## Caenorhabditis elegans mdf-2 MAD (Yeast Mitosis arrest DeFicient) related

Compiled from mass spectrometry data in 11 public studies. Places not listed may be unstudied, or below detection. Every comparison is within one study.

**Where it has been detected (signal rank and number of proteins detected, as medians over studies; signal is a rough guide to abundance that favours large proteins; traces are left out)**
  embryo: rank 820 of 1900 (1 study)
  young adult: rank 2900 of 5200 (2 studies, 2800 to 3000)
  whole organism: rank 2900 of 5300 (1 study)
  whole animal: rank 3400 of 5200 (2 studies, 2900 to 3800)

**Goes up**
  added Sip1 vs no added chaperone, in soluble fraction of lysate from non-synchronized hsp-17 deletion Caenorhabditis elegans heated at 37 °C: 2× (n=4)
  day 5 vs day 1 of adulthood, wild type, in whole adult C. elegans worms: 3× (n=4)
  adult day 12 vs adult day 2, both control RNAi, in whole adult Caenorhabditis elegans worms fed E. coli HT115: 1.9× (n=5)
  200 µg/mL silica nanoparticles vs water mock control, in whole 4-day-old adult Caenorhabditis elegans EG1285 unc-47p::GFP GABAergic reporter worms: 1.6× (n=6)

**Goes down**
  UV-B (60 mJ/cm2, 6 h) vs mock treatment, in whole L1 larvae of Caenorhabditis elegans (wild type N2): 1.6× (n=5)
  UV-B (60 mJ/cm2, 6 h) vs mock treatment, in whole L1 larvae of Caenorhabditis elegans lin-52(n771) mutants: 1.7× (n=5)